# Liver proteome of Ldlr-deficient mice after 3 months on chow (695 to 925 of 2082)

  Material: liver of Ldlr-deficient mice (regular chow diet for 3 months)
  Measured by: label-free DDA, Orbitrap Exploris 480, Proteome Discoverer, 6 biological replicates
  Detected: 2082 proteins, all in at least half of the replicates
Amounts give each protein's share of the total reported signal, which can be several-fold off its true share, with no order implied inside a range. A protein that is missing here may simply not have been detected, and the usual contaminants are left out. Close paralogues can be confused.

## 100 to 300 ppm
  Acad8 – Isobutyryl-CoA dehydrogenase, mitochondrial
  Acot13 – Acyl-coenzyme A thioesterase 13
  Adi1 – Acireductone dioxygenase
  Ap1b1 – AP complex subunit beta
  Apoa2 – Apolipoprotein A-II
  Arcn1 – Coatomer subunit delta
  Atad3a – ATPase family AAA domain-containing protein 3A
  Atp11c – Phospholipid-transporting ATPase
  Atp2a2 – Sarcoplasmic/endoplasmic reticulum calcium ATPase 2
  Bbox1 – Gamma-butyrobetaine dioxygenase
  Capzb – F-actin-capping protein subunit beta
  Chchd3 – MICOS complex subunit Mic19
  Cluh – Clustered mitochondria protein homolog
  Cndp2 – Cytosolic non-specific dipeptidase
  Cox7a2 – Cytochrome c oxidase subunit 7A2, mitochondrial
  Cyp2c23 – Cytochrome P450 2C44
  Cyp3a25 – Cytochrome P450 3A25
  Cyp8b1 – 7-alpha-hydroxycholest-4-en-3-one 12-alpha-hydroxylase
  Ddx39b – Spliceosome RNA helicase Ddx39b
  Ddx3x – ATP-dependent RNA helicase DDX3X
  Dpysl2 – Dihydropyrimidinase-related protein 2
  Dstn – Destrin
  Ehd3 – EH domain-containing protein 3
  Entpd5 – Ectonucleoside triphosphate diphosphohydrolase 5
  Fabp5 – Fatty acid-binding protein 5
  Farsa – Phenylalanine--tRNA ligase alpha subunit
  Fggy – FGGY carbohydrate kinase domain-containing protein
  Galk1 – Galactokinase
  Gckr – Glucokinase regulatory protein
  Gk – Glycerol kinase
  Glrx – Glutaredoxin-1
  H1-0 – Histone H1.0
  Hagh – Hydroxyacylglutathione hydrolase, mitochondrial
  Hdhd3 – Haloacid dehalogenase-like hydrolase domain-containing protein 3
  Hnrnpf – Heterogeneous nuclear ribonucleoprotein F
  Hspa4 – Heat shock 70 kDa protein 4
  Iah1 – Isoamyl acetate-hydrolyzing esterase 1 homolog
  Iigp1 – Interferon-inducible GTPase 1
  Kyat1 – Kynurenine--oxoglutarate transaminase 1
  Mpc1 – Mitochondrial pyruvate carrier 1
  Mup22 – Major urinary protein 1
  Nampt – Nicotinamide phosphoribosyltransferase
  Nat8f2 – N-acetyltransferase family 8 member 2
  Naxd – ATP-dependent (S)-NAD(P)H-hydrate dehydratase
  Ndufa5 – NADH dehydrogenase [ubiquinone] 1 alpha subcomplex subunit 5
  Ndufa6 – NADH dehydrogenase [ubiquinone] 1 alpha subcomplex subunit 6
  Ndufs7 – NADH dehydrogenase [ubiquinone] iron-sulfur protein 7, mitochondrial
  Nit1 – Deaminated glutathione amidase
  Nme1 – Nucleoside diphosphate kinase A
  Npm1 – Nucleophosmin
  Nudt7 – Peroxisomal coenzyme A diphosphatase NUDT7
  Pls3 – Plastin-3
  Psma4 – Proteasome subunit alpha type-4
  Psmb4 – Proteasome subunit beta type-4
  Psmd13 – 26S proteasome non-ATPase regulatory subunit 13
  Psmd2 – 26S proteasome non-ATPase regulatory subunit 2
  Ptgr3 – Prostaglandin reductase-3
  Rab1a – Ras-related protein Rab-1A
  Rac1 – Ras-related C3 botulinum toxin substrate 1
  Rap1b – Ras-related protein Rap-1b
  Rmdn3 – Regulator of microtubule dynamics protein 3
  Rps15 – Small ribosomal subunit protein uS19
  Rtcb – RNA-splicing ligase RtcB homolog
  Sec22b – Vesicle-trafficking protein SEC22b
  Sec23a – Protein transport protein SEC23
  Sptan1 – Spectrin alpha chain, non-erythrocytic 1
  Timm13 – Mitochondrial import inner membrane translocase subunit Tim13
  Tomm70 – Mitochondrial import receptor subunit TOM70
  Twf1 – Twinfilin-1
  Txn – Thioredoxin
  Txnl1 – Thioredoxin-like protein 1
  Vapb – Vesicle-associated membrane protein-associated protein B
  Vars1 – Valine--tRNA ligase
  Vcl – Vinculin
  Ywhab – 14-3-3 protein beta/alpha

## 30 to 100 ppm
  A1cf – APOBEC1 complementation factor
  Abcc2 – ATP-binding cassette sub-family C member 2
  Acss2 – Propionate--CoA ligase
  Actr2 – Actin-related protein 2
  Actr3 – Actin-related protein 3
  Acy1 – N-acyl-L-amino-acid amidohydrolase
  Agpat2 – 1-acyl-sn-glycerol-3-phosphate acyltransferase beta
  Ak4 – Adenylate kinase 4, mitochondrial
  Anxa4 – Annexin A4
  Anxa7 – Annexin A7
  Ap2m1 – AP-2 complex subunit mu
  Apeh – Acyl-peptide hydrolase
  Apoa4 – Apolipoprotein A-IV
  Aqp1 – Aquaporin-1
  Arpc3 – Actin-related protein 2/3 complex subunit 3
  Arpc4 – Actin-related protein 2/3 complex subunit 4
  Atp1b1 – Sodium/potassium-transporting ATPase subunit beta-1
  Atp6v1b2 – V-type proton ATPase subunit B, brain isoform
  Auh – Methylglutaconyl-CoA hydratase, mitochondrial
  B2m – Beta-2-microglobulin
  Bsg – Basigin
  Btf3l4 – Transcription factor BTF3 homolog 4
  C4b – Complement C4-B
  Ca5a – Carbonic anhydrase 5A, mitochondrial
  Cbr4 – 3-oxoacyl-[acyl-carrier-protein] reductase
  Cers2 – Ceramide synthase 2
  Ces1e – Carboxylic ester hydrolase
  Clpp – ATP-dependent Clp protease proteolytic subunit, mitochondrial
  Clta – Clathrin light chain
  Cnpy2 – Protein canopy homolog 2
  Copb1 – Coatomer subunit beta
  Copg1 – Coatomer subunit gamma-1
  Copz1 – Coatomer subunit zeta-1
  Coq9 – Ubiquinone biosynthesis protein COQ9, mitochondrial
  Cox6b1 – Cytochrome c oxidase subunit 6B1
  Creg1 – Protein CREG1
  Cstb – Cystatin-B
  Ctnna1 – Catenin alpha-1
  Cyp2j5 – Cytochrome P450 2J5
  Cyp4a14 – Cytochrome P450 4A14
  Ddx1 – ATP-dependent RNA helicase DDX1
  Dhfr – Dihydrofolate reductase
  Dhrs1 – Dehydrogenase/reductase SDR family member 1
  Dnaja1 – DnaJ homolog subfamily A member 1
  Dnajc3 – DnaJ homolog subfamily C member 3
  Dnpep – Aspartyl aminopeptidase
  Dync1h1 – Cytoplasmic dynein 1 heavy chain 1
  Echdc1 – Ethylmalonyl-CoA decarboxylase
  Eif2s1 – Eukaryotic translation initiation factor 2 subunit 1
  Eif3b – Eukaryotic translation initiation factor 3 subunit B
  Eif3i – Eukaryotic translation initiation factor 3 subunit I
  Eif4g1 – Eukaryotic translation initiation factor 4 gamma 1
  Eif5a – Eukaryotic translation initiation factor 5A
  Erp29 – Endoplasmic reticulum resident protein 29
  F2 – Prothrombin
  Fahd1 – Oxaloacetate tautomerase FAHD1, mitochondrial
  Fam136a – Protein FAM136A
  Fbl – rRNA 2'-O-methyltransferase fibrillarin
  Fkbp2 – Peptidyl-prolyl cis-trans isomerase FKBP2
  G3bp1 – Ras GTPase-activating protein-binding protein 1
  Gamt – Guanidinoacetate N-methyltransferase
  Gcat – 2-amino-3-ketobutyrate coenzyme A ligase, mitochondrial
  Gclm – Glutamate--cysteine ligase regulatory subunit
  Gls2 – Glutaminase liver isoform, mitochondrial
  Gnas – Guanine nucleotide-binding protein G(s) subunit alpha isoforms short
  Gnb2 – Guanine nucleotide-binding protein G(I)/G(S)/G(T) subunit beta-2
  Gss – Glutathione synthetase
  Gstm6 – Glutathione transferase
  Hnrnph2 – Heterogeneous nuclear ribonucleoprotein H2
  Hnrnpm – Heterogeneous nuclear ribonucleoprotein M
  Hpgd – 15-hydroxyprostaglandin dehydrogenase [NAD(+)]
  Hrg – Histidine-rich glycoprotein
  Hsd17b11 – Estradiol 17-beta-dehydrogenase 11
  Idh3a – Isocitrate dehydrogenase
  Khsrp – Far upstream element-binding protein 2
  Lactb – Serine beta-lactamase-like protein LACTB, mitochondrial
  Lonp2 – Lon protease homolog 2, peroxisomal
  Lrp1 – Prolow-density lipoprotein receptor-related protein 1
  Lta4h – Leukotriene A-4 hydrolase
  Lypla1 – Acyl-protein thioesterase 1
  Man2b1 – Lysosomal alpha-mannosidase
  Mars1 – Methionine--tRNA ligase, cytoplasmic
  Mecr – Enoyl-[acyl-carrier-protein] reductase, mitochondrial
  Mlec – Malectin
  Mogs – Mannosyl-oligosaccharide glucosidase
  Mup1 – Major urinary protein 1
  Mup3 – Major urinary protein 3
  Myl12b – Myosin regulatory light chain 12B
  Myo1c – Unconventional myosin-Ic
  Nars – Asparagine--tRNA ligase
  Ndufa12 – NADH dehydrogenase [ubiquinone] 1 alpha subcomplex subunit 12
  Ndufb1 – NADH dehydrogenase [ubiquinone] 1 beta subcomplex subunit 1
  Ndufb11 – NADH dehydrogenase [ubiquinone] 1 beta subcomplex subunit 11, mitochondrial
  Ndufb5 – NADH dehydrogenase [ubiquinone] 1 beta subcomplex subunit 5, mitochondrial
  Ndufb7 – NADH dehydrogenase [ubiquinone] 1 beta subcomplex subunit 7
  Ndufb9 – NADH dehydrogenase [ubiquinone] 1 beta subcomplex subunit 9
  Ndufs2 – NADH dehydrogenase [ubiquinone] iron-sulfur protein 2, mitochondrial
  Ndufs8 – NADH dehydrogenase [ubiquinone] iron-sulfur protein 8, mitochondrial
  Nipsnap3b – Protein NipSnap homolog 3B
  Otub1 – Ubiquitinyl hydrolase 1
  Paics – Bifunctional phosphoribosylaminoimidazole carboxylase/phosphoribosylaminoimidazole succinocarboxamide synthetase
  Pcyt2 – Ethanolamine-phosphate cytidylyltransferase
  Pdcd6ip – Programmed cell death 6-interacting protein
  Pdia5 – Protein disulfide-isomerase A5
  Pdxk – Pyridoxal kinase
  Pdzk1 – Na(+)/H(+) exchange regulatory cofactor NHE-RF3
  Pkm – Pyruvate kinase PKM
  Plg – Plasminogen
  Plin2 – Perilipin-2
  Plpbp – Pyridoxal phosphate homeostasis protein
  Pmm2 – Phosphomannomutase 2
  Ppa2 – Inorganic pyrophosphatase 2, mitochondrial
  Ppif – Peptidyl-prolyl cis-trans isomerase F, mitochondrial
  Prep – Prolyl endopeptidase
  Psmb1 – Proteasome subunit beta type-1
  Psmb2 – Proteasome subunit beta type-2
  Psmb3 – Proteasome subunit beta type-3
  Psmc5 – 26S proteasome regulatory subunit 8
  Psmd7 – 26S proteasome non-ATPase regulatory subunit 7
  Psme2 – Proteasome activator complex subunit 2
  Pter – N-acetyltaurine hydrolase
  Ptma – Prothymosin alpha
  Rab14 – Ras-related protein Rab-14
  Rab18 – Ras-related protein Rab-18
  Retsat – All-trans-retinol 13,14-reductase
  Rnh1 – Ribonuclease inhibitor
  Rpl29 – Large ribosomal subunit protein eL29
  Rpl32 – Large ribosomal subunit protein eL32
  Rpl39 – Large ribosomal subunit protein eL39
  Sacm1l – Phosphatidylinositol-3-phosphatase SAC1
  Scarb2 – Lysosome membrane protein 2
  Sec61b – Protein transport protein Sec61 subunit beta
  Serpina1e – Alpha-1-antitrypsin 1-5
  Shpk – Sedoheptulokinase
  Slc22a30 – Solute carrier family 22, member 30
  Slc25a15 – Mitochondrial ornithine transporter 1
  Slc2a2 – Solute carrier family 2, facilitated glucose transporter member 2
  Slco1b2 – Solute carrier organic anion transporter family member 1B2
  Snx2 – Sorting nexin-2
  Snx3 – Sorting nexin-3
  Snx5 – Sorting nexin-5
  Sqor – Sulfide:quinone oxidoreductase, mitochondrial
  Srsf6 – Serine/arginine-rich splicing factor 6
  Ssr1 – Signal sequence receptor subunit alpha
  Stt3a – Dolichyl-diphosphooligosaccharide--protein glycosyltransferase subunit STT3A
  Sult1d1 – Sulfotransferase 1 family member D1
  Tbca – Tubulin-specific chaperone A
  Tdo2 – Tryptophan 2,3-dioxygenase
  Timm8a1 – Mitochondrial import inner membrane translocase subunit Tim8 A
  Ube2v1 – Ubiquitin-conjugating enzyme E2 variant 1
  Uggt1 – UDP-glucose:glycoprotein glucosyltransferase 1
  Ugt1a6b – UDP-glucuronosyltransferase
  Ugt2b35 – UDP-glucuronosyltransferase
  Vps35 – Vacuolar protein sorting-associated protein 35
  Xdh – Xanthine dehydrogenase/oxidase
  Ywhaq – 14-3-3 protein theta